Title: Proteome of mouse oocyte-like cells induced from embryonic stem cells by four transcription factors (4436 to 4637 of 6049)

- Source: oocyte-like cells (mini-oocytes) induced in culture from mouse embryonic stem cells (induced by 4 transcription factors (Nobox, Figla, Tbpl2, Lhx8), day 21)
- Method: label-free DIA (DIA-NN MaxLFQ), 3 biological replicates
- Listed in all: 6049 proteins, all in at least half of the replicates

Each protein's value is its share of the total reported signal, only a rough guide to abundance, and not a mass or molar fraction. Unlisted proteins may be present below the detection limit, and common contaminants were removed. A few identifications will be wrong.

Rank	Gene	Description	Share (ppm)	Found in
4436	Tmem94	Transmembrane protein 94	4.8	3/3
4437	Myot	Myotilin	4.8	3/3
4438	Lrch4	Leucine-rich repeat and calponin homology domain-containing protein 4	4.8	3/3
4439	Mmaa	Methylmalonic aciduria type A homolog, mitochondrial	4.8	3/3
4440	Fyn	Tyrosine-protein kinase Fyn	4.8	3/3
4441	Ptk7	Inactive tyrosine-protein kinase 7	4.8	2/3
4442	Tmed5	Transmembrane emp24 domain-containing protein 5	4.8	3/3
4443	Homer2	Homer protein homolog 2	4.8	3/3
4444	Abcg2	Broad substrate specificity ATP-binding cassette transporter ABCG2	4.8	3/3
4445	Ctsl	Procathepsin L	4.8	3/3
4446	Nin	Ninein	4.8	3/3
4447	Naa30	N-alpha-acetyltransferase 30	4.8	3/3
4448	Dpcd	Protein DPCD	4.8	3/3
4449	Rasal2	RAS protein activator like 2	4.8	3/3
4450	Wdr59	GATOR2 complex protein WDR59	4.8	3/3
4451	Ephb3	Ephrin type-B receptor 3	4.8	3/3
4452	Dzank1	Double zinc ribbon and ankyrin repeat-containing protein 1	4.8	3/3
4453	Cdc34	Ubiquitin-conjugating enzyme E2 R1	4.8	3/3
4454	Rai14	Ankycorbin	4.8	3/3
4455	Tmem120a	Transmembrane protein 120A	4.8	3/3
4456	Acad11	Acyl-CoA dehydrogenase family member 11	4.8	3/3
4457	Gdf9	Growth/differentiation factor 9	4.7	3/3
4458	Dnajc30	DnaJ homolog subfamily C member 30, mitochondrial	4.7	2/3
4459	Txndc11	Thioredoxin domain-containing protein 11	4.7	3/3
4460	Dock3	Dedicator of cytokinesis protein 3	4.7	3/3
4461	Tut4	Terminal uridylyltransferase 4	4.7	3/3
4462	Sik3	Serine/threonine-protein kinase SIK3	4.7	3/3
4463	Aven	Cell death regulator Aven	4.7	3/3
4464	Foxred1	FAD-dependent oxidoreductase domain-containing protein 1	4.7	3/3
4465	Txnl4b	Thioredoxin-like protein 4B	4.7	3/3
4466	Insig1	Insulin-induced gene 1 protein	4.7	3/3
4467	Mtch1	Mitochondrial carrier homolog 1	4.7	3/3
4468	Lin7c	Protein lin-7 homolog C	4.7	3/3
4469	Map2k4	Dual specificity mitogen-activated protein kinase kinase 4	4.7	3/3
4470	Timm17a	Translocase of inner mitochondrial membrane 17a	4.7	2/3
4471	Kics2	KICSTOR subunit 2	4.7	3/3
4472	Cyb5r4	Cytochrome b5 reductase 4	4.7	3/3
4473	Srsf5	Serine/arginine-rich splicing factor 5	4.7	3/3
4474	Raph1	Ras association (RalGDS/AF-6) and pleckstrin homology domains 1	4.7	3/3
4475	Ogfod1	Prolyl 3-hydroxylase OGFOD1	4.7	3/3
4476	Thada	tRNA (32-2'-O)-methyltransferase regulator THADA	4.7	3/3
4477	Luzp1	Leucine zipper protein 1	4.7	3/3
4478	Ighmbp2	DNA-binding protein SMUBP-2	4.7	3/3
4479	Dis3	Exosome complex exonuclease RRP44	4.7	3/3
4480	Mapk13	Mitogen-activated protein kinase 13	4.6	2/3
4481	Gpc1	Glypican-1	4.6	3/3
4482	Sgcd	Delta-sarcoglycan	4.6	3/3
4483	Hemk2	Methyltransferase HEMK2	4.6	3/3
4484	Q91V76	Ester hydrolase C11orf54 homolog	4.6	3/3
4485	Ccp110	Centriolar coiled-coil protein of 110 kDa	4.6	3/3
4486	Slc5a3	Sodium/myo-inositol cotransporter	4.6	3/3
4487	Marchf7	E3 ubiquitin-protein ligase MARCHF7	4.6	3/3
4488	Thoc5	THO complex 5	4.6	3/3
4489	Cdk9	Cyclin-dependent kinase 9	4.6	3/3
4490	Nlrp9a	NACHT, LRR and PYD domains-containing protein 9A	4.6	3/3
4491	Ppp2cb/Ppp2ca	Serine/threonine-protein phosphatase 2A catalytic subunit beta isoform	4.6	3/3
4492	Slc35f5	Solute carrier family 35 member F5	4.6	3/3
4493	Trpc4ap	Short transient receptor potential channel 4-associated protein	4.6	3/3
4494	Ddx59	Probable ATP-dependent RNA helicase DDX59	4.6	3/3
4495	Irf2bp2	Interferon regulatory factor 2-binding protein 2	4.6	3/3
4496	Rcor1	REST corepressor 1	4.6	3/3
4497	Kif2c	Kinesin-like protein KIF2C	4.6	3/3
4498	Orc2	Origin recognition complex subunit 2	4.6	3/3
4499	Xpot	Exportin-T	4.6	3/3
4500	Akap7	A-kinase anchor protein 7 isoform gamma	4.6	3/3
4501	Chfr	E3 ubiquitin-protein ligase CHFR	4.6	3/3
4502	Vps28	Vacuolar protein sorting-associated protein 28 homolog	4.5	3/3
4503	Knop1	Lysine-rich nucleolar protein 1	4.5	3/3
4504	Ptbp3	Polypyrimidine tract-binding protein 3	4.5	2/3
4505	Stard7	StAR-related lipid transfer protein 7, mitochondrial	4.5	3/3
4506	Tango6	Transport and Golgi organization protein 6 homolog	4.5	3/3
4507	Ift122	Intraflagellar transport protein 122 homolog	4.5	3/3
4508	Ifnar1	Interferon alpha/beta receptor 1	4.5	3/3
4509	Rbm7	RNA-binding protein 7	4.5	3/3
4510	Lipt1	Lipoyl amidotransferase LIPT1, mitochondrial	4.5	3/3
4511	Rlf	Rearranged L-myc fusion sequence	4.5	3/3
4512	Ap5b1	AP-5 complex subunit beta-1	4.5	3/3
4513	Cyp2r1	Vitamin D 25-hydroxylase	4.5	3/3
4514	Xpc	DNA repair protein complementing XP-C cells homolog	4.5	3/3
4515	Map2k7	Dual specificity mitogen-activated protein kinase kinase 7	4.5	3/3
4516	Ndufc2	NADH dehydrogenase [ubiquinone] 1 subunit C2	4.5	3/3
4517	Tmem65	Transmembrane protein 65	4.5	3/3
4518	Tex16	Testis expressed gene 16	4.5	3/3
4519	Uri1	Unconventional prefoldin RPB5 interactor	4.5	3/3
4520	Diaph2	Protein diaphanous homolog 2	4.5	3/3
4521	Nqo2	Ribosyldihydronicotinamide dehydrogenase [quinone]	4.4	3/3
4522	Gpx1	Glutathione peroxidase 1	4.4	3/3
4523	Upf3a	UPF3 regulator of nonsense transcripts homolog A (Yeast)	4.4	3/3
4524	Myo1c	Unconventional myosin-Ic	4.4	3/3
4525	Trmt61a	tRNA (adenine(58)-N(1))-methyltransferase catalytic subunit TRMT61A	4.4	3/3
4526	Ccdc73	Coiled-coil domain-containing protein 73	4.4	3/3
4527	Map4k4	Mitogen-activated protein kinase kinase kinase kinase 4	4.4	3/3
4528	Dab2ip	Disabled 2 interacting protein	4.4	3/3
4529	Aftph	Aftiphilin	4.4	3/3
4530	Fhod3	FH1/FH2 domain-containing protein 3	4.4	3/3
4531	Ric1	Guanine nucleotide exchange factor subunit RIC1	4.4	3/3
4532	Atxn3	Ataxin-3	4.4	3/3
4533	Bcl9	B-cell CLL/lymphoma 9 protein	4.4	3/3
4534	Exosc1	Exosome complex component CSL4	4.4	3/3
4535	Ncaph	Condensin complex subunit 2	4.4	3/3
4536	Cep78	Centrosomal protein of 78 kDa	4.4	3/3
4537	Lrch1	Leucine-rich repeat and calponin homology domain-containing protein 1	4.4	3/3
4538	Gmpr	GMP reductase 1	4.4	3/3
4539	Nefh	Neurofilament heavy polypeptide	4.3	3/3
4540	Tppp3	Tubulin polymerization-promoting protein family member 3	4.3	3/3
4541	Smarcc2	SWI/SNF complex subunit SMARCC2	4.3	3/3
4542	Gnaz	Guanine nucleotide-binding protein G(z) subunit alpha	4.3	3/3
4543	Kidins220	Kinase D-interacting substrate of 220 kDa	4.3	3/3
4544	Ndufaf2	NADH dehydrogenase [ubiquinone] 1 alpha subcomplex assembly factor 2	4.3	3/3
4545	Ralgapb	Ral GTPase-activating protein subunit beta	4.3	3/3
4546	Knl1	Outer kinetochore KNL1 complex subunit KNL1	4.3	3/3
4547	Mbtd1	MBT domain-containing protein 1	4.3	3/3
4548	Ift88	Intraflagellar transport protein 88 homolog	4.3	3/3
4549	Ift27	Intraflagellar transport protein 27 homolog	4.3	3/3
4550	Pld1	Phospholipase D1	4.3	3/3
4551	Gnpnat1	Glucosamine 6-phosphate N-acetyltransferase	4.3	3/3
4552	Tnpo3	Transportin-3	4.3	3/3
4553	Nbeal1	Neurobeachin like 1	4.3	3/3
4554	Trim33	E3 ubiquitin-protein ligase TRIM33	4.2	3/3
4555	Mrps10	Small ribosomal subunit protein uS10m	4.2	3/3
4556	Irak1	Interleukin-1 receptor-associated kinase 1	4.2	3/3
4557	Morc2a	ATPase MORC2A	4.2	3/3
4558	Twnk	Twinkle mtDNA helicase	4.2	3/3
4559	5031439G07Rik	RIKEN cDNA 5031439G07 gene	4.2	2/3
4560	Socs6	Suppressor of cytokine signaling 6	4.2	3/3
4561	Trim37	E3 ubiquitin-protein ligase TRIM37	4.2	2/3
4562	Slc38a1	Sodium-coupled neutral amino acid symporter 1	4.2	2/3
4563	Fyb2	FYN-binding protein 2	4.2	3/3
4564	Rph3a	Rabphilin-3A	4.2	3/3
4565	Gstm5	Glutathione S-transferase Mu 5	4.2	3/3
4566	Nit1	Deaminated glutathione amidase	4.2	3/3
4567	Ccdc25	Coiled-coil domain-containing protein 25	4.2	3/3
4568	Rabep2	Rab GTPase-binding effector protein 2	4.2	3/3
4569	Nme4	Nucleoside diphosphate kinase, mitochondrial	4.2	3/3
4570	Col6a4	Collagen alpha-4(VI) chain	4.2	3/3
4571	Kdf1	Keratinocyte differentiation factor 1	4.2	3/3
4572	Phf8	Histone lysine demethylase PHF8	4.2	3/3
4573	Timm22	Mitochondrial import inner membrane translocase subunit Tim22	4.2	3/3
4574	Brd2	Bromodomain-containing protein 2	4.2	3/3
4575	Tsen15	tRNA-splicing endonuclease subunit Sen15	4.2	3/3
4576	Bag5	BAG family molecular chaperone regulator 5	4.2	3/3
4577	Scap	Sterol regulatory element-binding protein cleavage-activating protein	4.1	3/3
4578	Fth1	Ferritin heavy chain	4.1	3/3
4579	Fahd1	Oxaloacetate tautomerase FAHD1, mitochondrial	4.1	3/3
4580	Atpaf2	ATP synthase mitochondrial F1 complex assembly factor 2	4.1	3/3
4581	Utp14a	U3 small nucleolar RNA-associated protein 14 homolog A	4.1	3/3
4582	Trmt5	tRNA (guanine(37)-N(1))-methyltransferase	4.1	3/3
4583	Zgpat	Zinc finger CCCH-type with G patch domain-containing protein	4.1	3/3
4584	Tor1aip1	Torsin-1A-interacting protein 1	4.1	3/3
4585	Fhod1	FH1/FH2 domain-containing protein 1	4.1	3/3
4586	Scaf8	SR-related and CTD-associated factor 8	4.1	3/3
4587	Acbd6	Acyl-CoA-binding domain-containing protein 6	4.1	3/3
4588	Nosip	Nitric oxide synthase-interacting protein	4.1	3/3
4589	Mocs3	Adenylyltransferase and sulfurtransferase MOCS3	4.1	3/3
4590	Camsap1	Calmodulin-regulated spectrin-associated protein 1	4.1	3/3
4591	Phkg2	Phosphorylase b kinase gamma catalytic chain, liver/testis isoform	4.1	3/3
4592	Srp54c	Signal recognition particle 54 kDa protein	4.1	3/3
4593	Gid4	Glucose-induced degradation protein 4 homolog	4.1	3/3
4594	Noxo1	NADPH oxidase organizer 1	4.1	3/3
4595	Atg2b	Autophagy-related protein 2 homolog B	4.1	3/3
4596	Dag1	Dystroglycan 1	4.1	3/3
4597	Cyth3	Cytohesin-3	4.1	3/3
4598	Asdurf	Asnsd1 upstream reading frame	4.1	3/3
4599	Ptpru	Receptor-type tyrosine-protein phosphatase U	4.1	2/3
4600	Brd3	Bromodomain-containing protein 3	4	3/3
4601	Sec24d	SEC24 homolog D, COPII coat complex component	4	3/3
4602	Ttc7a	Tetratricopeptide repeat protein 7A	4	3/3
4603	Tfb1m	Dimethyladenosine transferase 1, mitochondrial	4	3/3
4604	Adck5	Uncharacterized aarF domain-containing protein kinase 5	4	3/3
4605	Ms4a1	B-lymphocyte antigen CD20	4	3/3
4606	Txndc12	Thioredoxin domain-containing protein 12	4	3/3
4607	Pias2	E3 SUMO-protein ligase PIAS2	4	3/3
4608	Eef1akmt1	EEF1A lysine methyltransferase 1	4	3/3
4609	Ilkap	Integrin-linked kinase-associated serine/threonine phosphatase 2C	4	3/3
4610	Tmem147	BOS complex subunit TMEM147	4	3/3
4611	Ppp1r12c	Protein phosphatase 1 regulatory subunit 12C	4	3/3
4612	Mtmr2	Phosphatidylinositol-3,5-bisphosphate 3-phosphatase MTMR2	4	3/3
4613	Smim12	Small integral membrane protein 12	4	3/3
4614	Tmem50b	Transmembrane protein 50B	4	3/3
4615	Acat2	Acetyl-CoA acetyltransferase, cytosolic	4	3/3
4616	Helz	Probable helicase with zinc finger domain	4	3/3
4617	Gabpa	GA-binding protein alpha chain	4	3/3
4618	Znf654	Zinc finger protein 654	4	3/3
4619	Mrrf	Ribosome-recycling factor, mitochondrial	4	3/3
4620	Usp36	Ubiquitin carboxyl-terminal hydrolase 36	4	3/3
4621	Mllt3	Protein AF-9	3.9	3/3
4622	Man1a2	Mannosyl-oligosaccharide 1,2-alpha-mannosidase IB	3.9	3/3
4623	Tmem126b	Complex I assembly factor TMEM126B, mitochondrial	3.9	3/3
4624	Cdkn1c	Cyclin-dependent kinase inhibitor 1C	3.9	3/3
4625	Tpbg	Trophoblast glycoprotein	3.9	3/3
4626	Sbf2	Myotubularin-related protein 13	3.9	3/3
4627	Stat2	Signal transducer and activator of transcription 2	3.9	3/3
4628	Mfge8	Lactadherin	3.9	2/3
4629	Eps8	Epidermal growth factor receptor kinase substrate 8	3.9	3/3
4630	Rrn3	RNA polymerase I-specific transcription initiation factor RRN3	3.9	3/3
4631	Polg2	DNA polymerase subunit gamma-2	3.9	3/3
4632	Dis3l	DIS3-like exonuclease 1	3.9	3/3
4633	Fa2h	Fatty acid 2-hydroxylase	3.9	3/3
4634	Nmnat3	Nicotinamide/nicotinic acid mononucleotide adenylyltransferase 3	3.9	3/3
4635	Maco1	Macoilin	3.9	3/3
4636	E2f5	Transcription factor E2F5	3.9	3/3
4637	Ugdh	UDP-glucose 6-dehydrogenase	3.9	3/3